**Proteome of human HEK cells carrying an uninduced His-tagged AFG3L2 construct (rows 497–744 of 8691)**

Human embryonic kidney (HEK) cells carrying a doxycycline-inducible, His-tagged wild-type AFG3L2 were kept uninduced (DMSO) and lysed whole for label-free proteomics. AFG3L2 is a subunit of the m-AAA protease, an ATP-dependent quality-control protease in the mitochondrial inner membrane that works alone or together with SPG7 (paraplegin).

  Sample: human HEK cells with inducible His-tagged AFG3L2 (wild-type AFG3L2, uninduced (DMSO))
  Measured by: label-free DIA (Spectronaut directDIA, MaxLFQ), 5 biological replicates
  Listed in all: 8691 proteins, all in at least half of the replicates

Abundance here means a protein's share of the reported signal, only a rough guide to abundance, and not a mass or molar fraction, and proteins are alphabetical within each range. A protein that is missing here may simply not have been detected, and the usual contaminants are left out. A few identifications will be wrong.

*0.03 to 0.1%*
  ABCF1, ATP-binding cassette sub-family F member 1 [Q8NE71]
  ACAA2, 3-ketoacyl-CoA thiolase, mitochondrial [P42765]
  ADSL, Adenylosuccinate lyase [P30566]
  AFG3L2, Mitochondrial inner membrane m-AAA protease component AFG3L2 [Q9Y4W6]
  AIMP1, Aminoacyl tRNA synthase complex-interacting multifunctional protein 1 [Q12904]
  AK2, Adenylate kinase 2, mitochondrial [P54819]
  ALDH2, Aldehyde dehydrogenase, mitochondrial [P05091]
  ANXA11, Annexin A11 [P50995]
  ARL8B, ADP-ribosylation factor-like protein 8B [Q9NVJ2]
  ARPC2, Actin-related protein 2/3 complex subunit 2 [O15144]
  ATP5F1C, ATP synthase F(1) complex subunit gamma, mitochondrial [P36542]
  BANF1, Barrier-to-autointegration factor [O75531]
  BLMH, Bleomycin hydrolase [Q13867]
  CBR1, Carbonyl reductase [NADPH] 1 [P16152]
  CBX3, Chromobox protein homolog 3 [Q13185]
  CCDC124, Coiled-coil domain-containing protein 124 [Q96CT7]
  CDK1, Cyclin-dependent kinase 1 [P06493]
  CLIC1, Chloride intracellular channel protein 1 [O00299]
  CNN3, Calponin-3 [Q15417]
  COX5B, Cytochrome c oxidase subunit 5B, mitochondrial [P10606]
  CPSF6, Cleavage and polyadenylation specificity factor subunit 6 [Q16630]
  CRKL, Crk-like protein [P46109]
  DARS2, Aspartate--tRNA ligase, mitochondrial [Q6PI48]
  DDX47, Probable ATP-dependent RNA helicase DDX47 [Q9H0S4]
  DDX6, Probable ATP-dependent RNA helicase DDX6 [P26196]
  DNAJB1, DnaJ homolog subfamily B member 1 [P25685]
  DNM2, Dynamin-2 [P50570]
  DYNC1LI2, Cytoplasmic dynein 1 light intermediate chain 2 [O43237]
  ECH1, Delta(3,5)-Delta(2,4)-dienoyl-CoA isomerase, mitochondrial [Q13011]
  ECHS1, Enoyl-CoA hydratase, mitochondrial [P30084]
  EIF2S3/EIF2S3B, Eukaryotic translation initiation factor 2 subunit 3 [P41091]
  EIF3D, Eukaryotic translation initiation factor 3 subunit D [O15371]
  EIF3F, Eukaryotic translation initiation factor 3 subunit F [O00303]
  EIF3G, Eukaryotic translation initiation factor 3 subunit G [O75821]
  EIF4G2, Eukaryotic translation initiation factor 4 gamma 2 [P78344]
  EIF5, Eukaryotic translation initiation factor 5 [P55010]
  EMD, Emerin [P50402]
  EPB41L2, Band 4.1-like protein 2 [O43491]
  GLUD1, Glutamate dehydrogenase 1, mitochondrial [P00367]
  GTF2I, General transcription factor II-I [P78347]
  HADHB, Trifunctional enzyme subunit beta, mitochondrial [P55084]
  HNRNPDL, Heterogeneous nuclear ribonucleoprotein D-like [O14979]
  HNRNPH3, Heterogeneous nuclear ribonucleoprotein H3 [P31942]
  HPRT1, Hypoxanthine-guanine phosphoribosyltransferase [P00492]
  IDH3A, Isocitrate dehydrogenase [NAD] subunit alpha, mitochondrial [P50213]
  IPO5, Importin-5 [O00410]
  IQGAP1, Ras GTPase-activating-like protein IQGAP1 [P46940]
  ISYNA1, Inositol-3-phosphate synthase 1 [Q9NPH2]
  KARS1, Lysine--tRNA ligase [Q15046]
  LMAN1, Protein ERGIC-53 [P49257]
  LMAN2, Vesicular integral-membrane protein VIP36 [Q12907]
  LMNB2, Lamin-B2 [Q03252]
  MTREX, Exosome RNA helicase MTR4 [P42285]
  NMT1, Glycylpeptide N-tetradecanoyltransferase 1 [P30419]
  NNT, NAD(P) transhydrogenase, mitochondrial [Q13423]
  NOP2, 28S rRNA (cytosine(4447)-C(5))-methyltransferase [P46087]
  NSFL1C, NSFL1 cofactor p47 [Q9UNZ2]
  NSUN2, RNA cytosine C(5)-methyltransferase NSUN2 [Q08J23]
  NUP205, Nuclear pore complex protein Nup205 [Q92621]
  PABPN1, Polyadenylate-binding protein 2 [Q86U42]
  PNP, Purine nucleoside phosphorylase [P00491]
  PRPF6, Pre-mRNA-processing factor 6 [O94906]
  PSMA2, Proteasome subunit alpha type-2 [P25787]
  PSMD12, 26S proteasome non-ATPase regulatory subunit 12 [O00232]
  PSMD13, 26S proteasome non-ATPase regulatory subunit 13 [Q9UNM6]
  PSMD14, 26S proteasome non-ATPase regulatory subunit 14 [O00487]
  PSMD6, 26S proteasome non-ATPase regulatory subunit 6 [Q15008]
  PSME1, Proteasome activator complex subunit 1 [Q06323]
  PSMF1, Proteasome inhibitor PI31 subunit [Q92530]
  QARS1, Glutamine--tRNA ligase [P47897]
  RAB18, Ras-related protein Rab-18 [Q9NP72]
  RBM39, RNA-binding protein 39 [Q14498]
  RGPD8, RANBP2-like and GRIP domain-containing protein 8 [O14715]
  RPA1, Replication protein A 70 kDa DNA-binding subunit [P27694]
  RPL3, Large ribosomal subunit protein uL3 [P39023]
  RPL38, Large ribosomal subunit protein eL38 [P63173]
  RPS10, Small ribosomal subunit protein eS10 [P46783]
  SAFB2, Scaffold attachment factor B2 [Q14151]
  SEC22B, Vesicle-trafficking protein SEC22b [O75396]
  SEPTIN9, Septin-9 [Q9UHD8]
  SF1, Splicing factor 1 [Q15637]
  SF3A3, Splicing factor 3A subunit 3 [Q12874]
  SMARCA5, SWI/SNF-related matrix-associated actin-dependent regulator of chromatin subfamily A member 5 [O60264]
  SON, Protein SON [P18583]
  SRP68, Signal recognition particle subunit SRP68 [Q9UHB9]
  SRP9, Signal recognition particle 9 kDa protein [P49458]
  STAU1, Double-stranded RNA-binding protein Staufen homolog 1 [O95793]
  STT3A, Dolichyl-diphosphooligosaccharide--protein glycosyltransferase subunit STT3A [P46977]
  TARDBP, TAR DNA-binding protein 43 [Q13148]
  TLN1, Talin-1 [Q9Y490]
  TMEM109, Voltage-gated monoatomic cation channel TMEM109 [Q9BVC6]
  TPD52L2, Tumor protein D54 [O43399]
  TPR, Nucleoprotein TPR [P12270]
  TTLL12, Tubulin--tyrosine ligase-like protein 12 [Q14166]
  UBE2L3, Ubiquitin-conjugating enzyme E2 L3 [P68036]
  UPF1, Regulator of nonsense transcripts 1 [Q92900]
  USP10, Ubiquitin carboxyl-terminal hydrolase 10 [Q14694]
  USP9X, Ubiquitin carboxyl-terminal hydrolase 9X [Q93008]
  WDR1, WD repeat-containing protein 1 [O75083]
  WDR18, WD repeat-containing protein 18 [Q9BV38]
  XPO5, Exportin-5 [Q9HAV4]
  ZNF326, DBIRD complex subunit ZNF326 [Q5BKZ1]

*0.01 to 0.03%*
  ACIN1, Apoptotic chromatin condensation inducer in the nucleus [Q9UKV3]
  ACTR3, Actin-related protein 3 [P61158]
  ADAR, Double-stranded RNA-specific adenosine deaminase [P55265]
  ADH5, Alcohol dehydrogenase class-3 [P11766]
  AGO2, Protein argonaute-2 [Q9UKV8]
  AGPS, Alkyldihydroxyacetonephosphate synthase, peroxisomal [O00116]
  AIP, AH receptor-interacting protein [O00170]
  AK1, Adenylate kinase isoenzyme 1 [P00568]
  ALDH1A2, Retinal dehydrogenase 2 [O94788]
  ALYREF, THO complex subunit 4 [Q86V81]
  ANP32E, Acidic leucine-rich nuclear phosphoprotein 32 family member E [Q9BTT0]
  APEX1, DNA repair nuclease/redox regulator APEX1 [P27695]
  ARL1, ADP-ribosylation factor-like protein 1 [P40616]
  ATP6V1B2, V-type proton ATPase subunit B, brain isoform [P21281]
  ATXN2L, Ataxin-2-like protein [Q8WWM7]
  C11orf98, Uncharacterized protein C11orf98 [E9PRG8]
  CADM1, Cell adhesion molecule 1 [Q9BY67]
  CALD1, Caldesmon [Q05682]
  CAPZB, F-actin-capping protein subunit beta [P47756]
  CDC37, Hsp90 co-chaperone Cdc37 [Q16543]
  CDC73, Parafibromin [Q6P1J9]
  CKAP5, Cytoskeleton-associated protein 5 [Q14008]
  CKMT1A, Creatine kinase U-type, mitochondrial [P12532]
  CNP, 2',3'-cyclic-nucleotide 3'-phosphodiesterase [P09543]
  COLGALT1, Procollagen galactosyltransferase 1 [Q8NBJ5]
  COPG1, Coatomer subunit gamma-1 [Q9Y678]
  COPZ1, Coatomer subunit zeta-1 [P61923]
  CORO1C, Coronin-1C [Q9ULV4]
  CRMP1, Dihydropyrimidinase-related protein 1 [Q14194]
  CSK, Tyrosine-protein kinase CSK [P41240]
  CSTB, Cystatin-B [P04080]
  CTSD, Cathepsin D [P07339]
  DAD1, Dolichyl-diphosphooligosaccharide--protein glycosyltransferase subunit DAD1 [P61803]
  DAP3, Small ribosomal subunit protein mS29 [P51398]
  DDB1, DNA damage-binding protein 1 [Q16531]
  DDX19A, ATP-dependent RNA helicase DDX19A [Q9NUU7]
  DDX54, ATP-dependent RNA helicase DDX54 [Q8TDD1]
  DHX30, ATP-dependent RNA helicase DHX30 [Q7L2E3]
  DLD, Dihydrolipoyl dehydrogenase, mitochondrial [P09622]
  DLST, Dihydrolipoyllysine-residue succinyltransferase component of 2-oxoglutarate dehydrogenase complex, mitochondrial [P36957]
  DNAJC7, DnaJ homolog subfamily C member 7 [Q99615]
  DRG1, Developmentally-regulated GTP-binding protein 1 [Q9Y295]
  EEF1E1, Eukaryotic translation elongation factor 1 epsilon-1 [O43324]
  EIF3K, Eukaryotic translation initiation factor 3 subunit K [Q9UBQ5]
  EIF3L, Eukaryotic translation initiation factor 3 subunit L [Q9Y262]
  EIF4G3, Eukaryotic translation initiation factor 4 gamma 3 [O43432]
  ELAC2, Zinc phosphodiesterase ELAC protein 2 [Q9BQ52]
  ERP29, Endoplasmic reticulum resident protein 29 [P30040]
  FHL1, Four and a half LIM domains protein 1 [Q13642]
  FKBP5, Peptidyl-prolyl cis-trans isomerase FKBP5 [Q13451]
  FLNB, Filamin-B [O75369]
  G6PD, Glucose-6-phosphate 1-dehydrogenase [P11413]
  GFM1, Elongation factor G, mitochondrial [Q96RP9]
  GSR, Glutathione reductase, mitochondrial [P00390]
  GSTP1, Glutathione S-transferase P [P09211]
  HCFC1, Host cell factor 1 [P51610]
  HDGF, Hepatoma-derived growth factor [P51858]
  HEATR1, HEAT repeat-containing protein 1 [Q9H583]
  HP1BP3, Heterochromatin protein 1-binding protein 3 [Q5SSJ5]
  HSPA4L, Heat shock 70 kDa protein 4L [O95757]
  IARS2, Isoleucine--tRNA ligase, mitochondrial [Q9NSE4]
  IDE, Insulin-degrading enzyme [P14735]
  IDH1, Isocitrate dehydrogenase [NADP] cytoplasmic [O75874]
  IGF2BP3, Insulin-like growth factor 2 mRNA-binding protein 3 [O00425]
  JPT2, Jupiter microtubule associated homolog 2 [Q9H910]
  KHDRBS1, KH domain-containing, RNA-binding, signal transduction-associated protein 1 [Q07666]
  KRT19, Keratin, type I cytoskeletal 19 [P08727]
  LARP1, La-related protein 1 [Q6PKG0]
  LBR, Delta(14)-sterol reductase LBR [Q14739]
  LETM1, Mitochondrial proton/calcium exchanger protein [O95202]
  LGALS3BP, Galectin-3-binding protein [Q08380]
  LRRC40, Leucine-rich repeat-containing protein 40 [Q9H9A6]
  MAD2L1, Mitotic spindle assembly checkpoint protein MAD2A [Q13257]
  MARCKS, Myristoylated alanine-rich C-kinase substrate [P29966]
  MAT2B, Methionine adenosyltransferase 2 subunit beta [Q9NZL9]
  MRE11, Double-strand break repair protein MRE11 [P49959]
  MSH2, DNA mismatch repair protein Msh2 [P43246]
  MYEF2, Myelin expression factor 2 [Q9P2K5]
  NAT10, RNA cytidine acetyltransferase [Q9H0A0]
  NDUFB10, NADH dehydrogenase [ubiquinone] 1 beta subcomplex subunit 10 [O96000]
  NDUFS2, NADH dehydrogenase [ubiquinone] iron-sulfur protein 2, mitochondrial [O75306]
  NOC2L, Nucleolar complex protein 2 homolog [Q9Y3T9]
  NUDT21, Cleavage and polyadenylation specificity factor subunit 5 [O43809]
  NUP107, Nuclear pore complex protein Nup107 [P57740]
  PDCD4, Programmed cell death protein 4 [Q53EL6]
  PES1, Pescadillo homolog [O00541]
  PFDN2, Prefoldin subunit 2 [Q9UHV9]
  PFKL, ATP-dependent 6-phosphofructokinase, liver type [P17858]
  PFKM, ATP-dependent 6-phosphofructokinase, muscle type [P08237]
  PGM2, Phosphopentomutase [Q96G03]
  PNN, Pinin [Q9H307]
  PPP1CA, Serine/threonine-protein phosphatase PP1-alpha catalytic subunit [P62136]
  PRRC2C, Protein PRRC2C [Q9Y520]
  PSAT1, Phosphoserine aminotransferase [Q9Y617]
  PSMA3, Proteasome subunit alpha type-3 [P25788]
  PSMA4, Proteasome subunit alpha type-4 [P25789]
  PSMB2, Proteasome subunit beta type-2 [P49721]
  PSMB6, Proteasome subunit beta type-6 [P28072]
  PSMC4, 26S proteasome regulatory subunit 6B [P43686]
  PTPN1, Tyrosine-protein phosphatase non-receptor type 1 [P18031]
  RAB21, Ras-related protein Rab-21 [Q9UL25]
  RAB6A, Ras-related protein Rab-6A [P20340]
  RBM10, RNA-binding protein 10 [P98175]
  RBM12, RNA-binding protein 12 [Q9NTZ6]
  RBM25, RNA-binding protein 25 [P49756]
  REEP5, Receptor expression-enhancing protein 5 [Q00765]
  RER1, Protein RER1 [O15258]
  RFC4, Replication factor C subunit 4 [P35249]
  RHOA, Transforming protein RhoA [P61586]
  RNPEP, Aminopeptidase B [Q9H4A4]
  RPL18A, Large ribosomal subunit protein eL20 [Q02543]
  RPL19, Large ribosomal subunit protein eL19 [P84098]
  RRM2, Ribonucleoside-diphosphate reductase subunit M2 [P31350]
  RRP1B, Ribosomal RNA processing protein 1 homolog B [Q14684]
  SBDS, Ribosome maturation protein SBDS [Q9Y3A5]
  SCP2, Sterol carrier protein 2 [P22307]
  SDHB, Succinate dehydrogenase [ubiquinone] iron-sulfur subunit, mitochondrial [P21912]
  SEC23IP, SEC23-interacting protein [Q9Y6Y8]
  SEPTIN11, Septin-11 [Q9NVA2]
  SLC25A4, ADP/ATP translocase 1 [P12235]
  SMARCA4, SWI/SNF-related matrix-associated actin-dependent regulator of chromatin subfamily A member 4 [P51532]
  SMC2, Structural maintenance of chromosomes protein 2 [O95347]
  SNRPA, U1 small nuclear ribonucleoprotein A [P09012]
  SNRPB2, U2 small nuclear ribonucleoprotein B'' [P08579]
  SNU13, NHP2-like protein 1 [P55769]
  SNX1, Sorting nexin-1 [Q13596]
  SPCS3, Signal peptidase complex subunit 3 [P61009]
  SRP54, Signal recognition particle subunit SRP54 [P61011]
  SRRT, Serrate RNA effector molecule homolog [Q9BXP5]
  SRSF5, Serine/arginine-rich splicing factor 5 [Q13243]
  TBL3, Transducin beta-like protein 3 [Q12788]
  TCERG1, Transcription elongation regulator 1 [O14776]
  THOC2, THO complex subunit 2 [Q8NI27]
  TIMM44, Mitochondrial import inner membrane translocase subunit TIM44 [O43615]
  TMED10, Transmembrane emp24 domain-containing protein 10 [P49755]
  TOP1, DNA topoisomerase 1 [P11387]
  TSR1, Pre-rRNA-processing protein TSR1 homolog [Q2NL82]
  TUBG1, Tubulin gamma-1 chain [P23258]
  TYMS, Thymidylate synthase [P04818]
  U2SURP, U2 snRNP-associated SURP motif-containing protein [O15042]
  UBE2K, Ubiquitin-conjugating enzyme E2 K [P61086]
  USP5, Ubiquitin carboxyl-terminal hydrolase 5 [P45974]
  VBP1, Prefoldin subunit 3 [P61758]
  WDR36, WD repeat-containing protein 36 [Q8NI36]
  WDR43, WD repeat-containing protein 43 [Q15061]
  XPO7, Exportin-7 [Q9UIA9]